**Neurofibromin (Nf1) in Mus musculus**

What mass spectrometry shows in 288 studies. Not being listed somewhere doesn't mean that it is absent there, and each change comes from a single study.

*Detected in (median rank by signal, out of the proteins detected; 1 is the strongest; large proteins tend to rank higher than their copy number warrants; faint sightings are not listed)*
  muscle-tendon junction: rank 130 of 3400 (1 study)
  tendon: rank 430 of 3600 (1 study)
  thalamus: rank 520 of 5200 (2 studies, 270 to 760)
  B16-F10 cells: rank 650 of 7400 (1 study)
  corpus callosum: rank 670 of 5100 (2 studies, 420 to 920)
  forebrain: rank 880 of 7600 (1 study)
  prefrontal cortex: rank 780 of 5600 (4 studies, 180 to 1000)
  muscle stem cells: rank 1200 of 6900 (1 study)
  striatum: rank 1100 of 5700 (7 studies, 210 to 1700)
  cortical neurons (Mus musculus with West Nile virus): rank 1100 of 4800 (1 study)
  brain: rank 1200 of 5200 (40 studies, middle half 650 to 1900)
  cortical GFP-negative cells: rank 1000 of 3900 (2 studies, 160 to 1900)
  embryo head: rank 1400 of 7400 (1 study)
  ventral tegmental area: rank 940 of 3200 (1 study)
  glomeruli: rank 1600 of 9700 (1 study)
  medial forebrain bundle: rank 660 of 1500 (1 study)
  spermatocytes: rank 1400 of 7000 (1 study)
  cortical astrocytes: rank 1400 of 6500 (1 study)
  hypothalamus: rank 1200 of 5000 (8 studies, middle half 1100 to 1500)
  cerebral cortex: rank 1300 of 5000 (13 studies, middle half 1000 to 1600)
  cortical neurons: rank 1300 of 5500 (6 studies, 810 to 2700)
  frontal cortex: rank 1300 of 5400 (2 studies, 1100 to 1600)
  olfactory bulb: rank 1300 of 4800 (2 studies, 1100 to 1400)
  ventral mesencephalon: rank 730 of 1500 (1 study)
  podocytes: rank 1600 of 7400 (1 study)
  midbrain: rank 1400 of 5100 (1 study)
  primary neurons: rank 1900 of 9200 (1 study)
  medial prefrontal cortex: rank 950 of 2400 (1 study)
  caudate putamen: rank 770 of 1500 (1 study)
  brainstem: rank 1400 of 5000 (2 studies, 980 to 1900)
  cultured hippocampal neurons: rank 1400 of 4400 (1 study)
  ML-1 cells: rank 1800 of 7000 (1 study)
  mini-oocytes: rank 1700 of 6000 (1 study)
  lineage-negative bone marrow cells: rank 1400 of 4000 (1 study)
  B16 cells: rank 1800 of 5600 (1 study)
  hippocampus: rank 1600 of 4400 (36 studies, middle half 930 to 2100)
  cortex: rank 1800 of 5400 (2 studies, 1400 to 2200)
  subcutaneous adipose tissue: rank 2300 of 8700 (1 study)
  fibroblasts: rank 2200 of 7900 (1 study)
  nucleus accumbens: rank 1100 of 1900 (3 studies, 760 to 1600)
  spinal cord: rank 1400 of 3300 (5 studies, 500 to 2000)
  lung fibroblasts: rank 2100 of 7100 (1 study)
  lens fiber cells: rank 1200 of 2300 (1 study)
  dorsal root ganglion: rank 2300 of 7900 (3 studies, 530 to 2800)
  spinal cord stem cell cultures: rank 1900 of 4900 (1 study)
  visceral adipose tissue: rank 2500 of 8700 (1 study)
  alveolar macrophages: rank 1800 of 4000 (1 study)
  neural retina: rank 2200 of 6200 (2 studies, 1700 to 2800)
  MH22a cells: rank 2300 of 6300 (1 study)
  mixed forebrain culture: rank 1700 of 3300 (1 study)
  cerebellum: rank 2200 of 5700 (8 studies, middle half 1600 to 2600)
  round spermatids: rank 2300 of 6100 (2 studies, 1900 to 2800)
  neocortex: rank 2200 of 5100 (1 study)
  tenocytes: rank 2400 of 6200 (1 study)
  cortico-hippocampal neurons: rank 1900 of 3800 (1 study)
  peripheral nerve: rank 1700 of 2900 (1 study)
  astrocytes: rank 2700 of 6800 (2 studies, 2000 to 3300)
  spermatogonia: rank 2800 of 7300 (1 study)
  cerebral microvessels: rank 1600 of 2300 (1 study)
  embryonic fibroblasts: rank 2700 of 6500 (15 studies, middle half 2100 to 4300)
  N9 microglia: rank 2700 of 6300 (1 study)
  hippocampal neurons: rank 3000 of 7300 (2 studies, 2000 to 3900)
  retina: rank 2600 of 5800 (7 studies, 960 to 4500)
  hepatoma cells: rank 3200 of 8600 (1 study)
  MIN6 cells: rank 3200 of 8300 (1 study)
  sciatic nerve: rank 2800 of 6400 (5 studies, 1300 to 3400)
  MutuDC cells: rank 3000 of 6400 (1 study)
  kidney glomerulus: rank 3500 of 8800 (1 study)
  NIH-3T3 cells: rank 3100 of 6800 (3 studies, 2500 to 3900)
  heart: rank 2500 of 4300 (2 studies, 2400 to 2500)
  brown adipose tissue: rank 3000 of 6300 (2 studies)
  full-grown oocytes: rank 2500 of 4200 (1 study)
  MEF cells: rank 2700 of 5100 (1 study)
  B cells: rank 3300 of 7500 (1 study)
  mesangial cells: rank 2300 of 3500 (1 study)
  primary myoblasts: rank 3000 of 6000 (1 study)
  CGR8 cells: rank 3000 of 6000 (1 study)
  spinal cord macrophages: rank 3600 of 8400 (1 study)
  dentate gyrus: rank 2700 of 4700 (1 study)
  testis: rank 3200 of 6600 (6 studies, 490 to 4700)
  muscle: rank 2400 of 3500 (1 study)
  immortalized bone marrow-derived macrophages: rank 2900 of 5100 (1 study)
  somites: rank 3500 of 7500 (1 study)
  C2C12 cells: rank 3200 of 6100 (2 studies, 2500 to 3900)
  skin fibroblasts: rank 3000 of 5400 (1 study)
  bone marrow-derived macrophages: rank 3700 of 7800 (3 studies, 2700 to 4800)
  anterior presomitic mesoderm: rank 3600 of 7500 (1 study)
  thoracic aorta: rank 3700 of 7900 (1 study)
  lung: rank 3400 of 6600 (10 studies, middle half 2500 to 4000)
  LLC cells: rank 3100 of 5500 (1 study)
  forebrain excitatory neurons: rank 2900 of 4700 (1 study)
  epididymal white adipose tissue: rank 2900 of 4400 (1 study)
  NSC-34 cells: rank 3400 of 6300 (1 study)
  pericytes: rank 3100 of 5000 (1 study)
  cancer-associated fibroblasts: rank 3300 of 5500 (1 study)
  posterior presomitic mesoderm: rank 3800 of 7400 (1 study)
  pancreatic islets: rank 4100 of 8500 (2 studies, 3400 to 4800)
  liver: rank 3400 of 5700 (15 studies, middle half 1600 to 3900)
  ovary: rank 3500 of 5900 (1 study)
  preosteoclasts: rank 3400 of 5600 (1 study)
  gonadal adipose tissue: rank 3600 of 6400 (1 study)
  subcutaneous white adipose tissue: rank 3600 of 6100 (1 study)
  large intestine: rank 4000 of 7300 (1 study)
  iKras PDAC cells: rank 3500 of 5100 (1 study)
  adipose tissue: rank 3900 of 6500 (1 study)
  microglia: rank 4100 of 7200 (4 studies, 2900 to 5700)
  brain endothelial cells: rank 4200 of 7200 (1 study)
  bone marrow: rank 3900 of 6200 (1 study)
  IMG microglial cells: rank 4500 of 8100 (1 study)
  spinal cord neural stem cells: rank 3700 of 5400 (1 study)
  lung tumor: rank 3800 of 5500 (1 study)
  stomach: rank 4600 of 7700 (2 studies, 3700 to 5500)
  Hepa 1-6 cells: rank 4600 of 7800 (1 study)
  mammary xenograft tumor (Homo sapiens with Mus musculus): rank 4800 of 8100 (1 study)
  pelvis: rank 4200 of 6100 (1 study)
  thymus: rank 4800 of 8000 (1 study)
  gonadal white adipocytes: rank 4900 of 7600 (1 study)
  pluripotent stem cells: rank 4700 of 7000 (1 study)
  colon: rank 5200 of 8200 (4 studies, 1900 to 5900)

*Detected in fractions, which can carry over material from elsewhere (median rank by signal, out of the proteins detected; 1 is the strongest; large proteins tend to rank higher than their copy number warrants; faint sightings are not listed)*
  brain, membranes: rank 130 of 4300 (2 studies, 120 to 130)
  cerebral cortex, synaptoneurosomes: rank 290 of 8600 (1 study)
  inferior colliculus, synaptosome-enriched P2 fraction: rank 230 of 4700 (1 study)
  brain, extracellular vesicles: rank 310 of 3700 (1 study)
  brain, synaptic vesicles: rank 450 of 3100 (1 study)
  spinal cord, insoluble fraction: rank 520 of 3800 (1 study)
  dermal microvascular endothelial cells, extracellular vesicles: rank 660 of 3300 (1 study)
  striatum, synaptosomes: rank 1000 of 7800 (1 study)
  hippocampus, FACS-sorted mossy fiber synaptosomes: rank 700 of 2400 (1 study)
  hippocampus, synaptosomes: rank 1100 of 5000 (3 studies, 970 to 2200)
  brain, synaptoneurosomes: rank 1100 of 4300 (1 study)
  brain and spinal cord, myelin: rank 1100 of 4400 (1 study)
  cerebral cortex, synaptosomes: rank 1400 of 6400 (2 studies, 860 to 1900)
  cerebral cortex, cytosol: rank 2300 of 8200 (1 study)
  hippocampus, cytosol: rank 2200 of 7800 (1 study)

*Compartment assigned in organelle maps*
  plasma membrane: E14TG2a cells

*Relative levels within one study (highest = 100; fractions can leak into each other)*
  brain 100, liver 27, kidney 23
  brain 100, liver 33, kidney 29
  brain 100, kidney 49, spleen 26, lung 26, down to liver 13
  dorsal spinal cord 100, dorsal root ganglion 50, sciatic nerve 40
  fractions of neural stem cells: cytosol 100, whole 75, nucleus 48
  fractions of 4T1 cells: small extracellular vesicles 100, large extracellular vesicles 98, blebbisomes 68, 2800 g pellet 46, down to motile vesicles 29

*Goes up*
  LPS and IL-4 (24 h) vs naive, in CD19+ B cells sorted from lymph nodes of adult C57BL/6 mice: 6.5x (n=3)
  DSS colitis day 80 vs healthy, in decellularized extracellular matrix of colon from mice: 2x (n=5)
  120 h vs 0 h, in mouse embryonic stem cell-derived gastruloids: 1.6x (n=3)
  72 h vs 0 h, in mouse embryonic stem cell-derived gastruloids: 1.6x (n=3)
  96 h vs 0 h, in mouse embryonic stem cell-derived gastruloids: 1.8x (n=3)
  4F mini-oocytes (day 21) vs in vivo fully grown oocytes, in oocyte-like cells (mini-oocytes) induced in culture from mouse embryonic stem cells vs fully grown oocytes collected from ovaries of mice: 2.9x (n=3)
  8F mini-oocytes (day 21) vs in vivo fully grown oocytes, in oocyte-like cells (mini-oocytes) induced in culture from mouse embryonic stem cells vs fully grown oocytes collected from ovaries of mice: 1.9x (n=3)
  E15.5 vs E14, in neocortex lysate of CD-1 mice: 1.8x (n=3)
  Erk1 R84H vs wild-type Erk1, day 3, in NIH3T3 mouse fibroblast stable clones expressing human Erk1: 2x (n=3)
  HDAC1 knockout vs wild type, under classical Th2 polarisation, in in vitro polarised CD4+ T cells from spleen and lymph nodes of mice: 1.3x (n=4)

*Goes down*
  Acly shRNA knockdown vs control, in mouse C3H10T1/2 cells: 1.8x (n=3)
  wild-type C. rodentium-attached cells (6 dpi) vs uninfected, in EpCAM+ colonic epithelial cells sorted from distal colon of C57BL/6 mice: 1.3x (n=3)
  CRM12 C. rodentium-attached cells (6 dpi) vs uninfected, in EpCAM+ colonic epithelial cells sorted from distal colon of C57BL/6 mice: 1.3x (n=3)
  advanced NASH (fibrotic) vs normal, in liver of mice: 1.5x (n=8)
  low arginine vs normal arginine medium, both with DMSO, in mouse MBEC4 brain microvascular endothelial cells: 1.7x (n=3)
  low arginine vs normal arginine medium, both with GCN2iB, in mouse MBEC4 brain microvascular endothelial cells: 1.7x (n=3)

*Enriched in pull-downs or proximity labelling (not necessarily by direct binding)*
  Nb381-DBF (GRID2-targeted) vs MBF-COOH photosensitizer, in biotin-labeled proteins enriched from mouse cerebellum after in vivo photo-proximity labeling with labeling reagent 2: 2.7x (n=2)
  R4 peptide pull-down vs N4 control peptide pull-down, in pull-downs with biotinylated peptides from sciatic nerve axoplasm of mice: quantified only in R4 peptide (n=3)

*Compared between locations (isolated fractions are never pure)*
  MoVes vs small EVs, in extracellular vesicles from mouse 4T1 breast cancer cells: 2.5x lower (n=3)
  MoVes vs large EVs, in extracellular vesicles from mouse 4T1 breast cancer cells: 3.1x lower (n=3)
  brain capillary fraction vs whole brain lysate, in Mus musculus: 2.3x lower (n=4)
  isolated brain endothelial cells vs full brain tissue, in Mus musculus: 13x lower (n=4)
  dorsal spinal cord vs dorsal root ganglia, in Mus musculus: 2x higher (n=6)
  kidney vs brain, in Mus musculus: 4.4x lower (n=2)
  kidney vs brain, in Mus musculus: 3.5x lower (n=2)
  liver vs brain, in Mus musculus: 3.7x lower (n=2)
  liver vs brain, in Mus musculus: 3.1x lower (n=2)
  mesangial cells vs endothelial cells, in Mus musculus: 3.3x higher (n=5)
  nucleus vs whole cell input, in mouse neural stem cells: 1.6x lower (n=4)
  nucleus vs cytosol, in mouse neural stem cells: 2.1x lower (n=4)
  exosomes vs parental cell lysate, in Mus musculus T-cell blasts: 6.9x higher (n=3)
  tendon vs central muscle, in soleus muscle of mice, dissected into parts: 5.1x lower (n=4)
  tendon vs muscle-tendon junction, in soleus muscle of mice, dissected into parts: 4.9x lower (n=4)

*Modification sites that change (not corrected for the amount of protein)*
  S2517 phosphorylation (Q04690): dexamethasone vs untreated, both insulin-stimulated, in mouse 3T3-L1 adipocytes differentiated in culture: 3x lower (n=4)
  S2517 phosphorylation (Q04690): dexamethasone vs untreated, both unstimulated, in mouse 3T3-L1 adipocytes differentiated in culture: 2.7x lower (n=4)
  S2517 phosphorylation (Q04690): JAK2 V617F vs wild-type JAK2, both untreated, in mouse Ba/F3 pro-B cells expressing JAK2: 2.2x lower (n=4)
  S2545 phosphorylation (Q04690): dexamethasone vs untreated, both insulin-stimulated, in mouse 3T3-L1 adipocytes differentiated in culture: 1.8x lower (n=4)
  S2545 phosphorylation (Q04690): dexamethasone vs untreated, both unstimulated, in mouse 3T3-L1 adipocytes differentiated in culture: 2x lower (n=4)
  S2545 phosphorylation (Q04690): antimycin A vs untreated, both unstimulated, in mouse 3T3-L1 adipocytes differentiated in culture: 1.9x lower (n=4)
  S2545 phosphorylation (Q04690): Fgfr2 lacking exon 18 overexpression vs GFP, in mouse NMuMG mammary epithelial cells stably expressing the indicated construct: quantified only in Fgfr2-dE18 (n=4)
  S2599 phosphorylation (Q04690): Fgfr2 lacking exon 18 overexpression vs GFP, in mouse NMuMG mammary epithelial cells stably expressing the indicated construct: 1.7x higher (n=4)
  S2804 phosphorylation (Q04690): Ybx1 shRNA knockdown vs non-targeting shRNA, in mouse Ba/F3 pro-B cells expressing JAK2 V617F: 2.1x lower (n=4)
  S2819 phosphorylation (Q04690): JAK2 V617F vs wild-type JAK2, both untreated, in mouse Ba/F3 pro-B cells expressing JAK2: 4.2x higher (n=4)
  S2828 phosphorylation (Q04690): pilocarpine-induced status epilepticus vs mock treatment, both 4 h after, diazepam given to both, in hippocampus of adult male C57BL/6N mice: 1.4x lower (n=4)
  S659 phosphorylation (Q04690): TrkC D240A;D242A knock-in vs wild type, in cortex of 4-6 week-old mice: 1.4x higher (n=4)
  S866 phosphorylation (Q04690): Fgfr2 lacking exon 18 overexpression vs GFP, in mouse NMuMG mammary epithelial cells stably expressing the indicated construct: 2.1x higher (n=4)
  T2516 phosphorylation (Q04690): dexamethasone vs untreated, both insulin-stimulated, in mouse 3T3-L1 adipocytes differentiated in culture: 3x lower (n=4)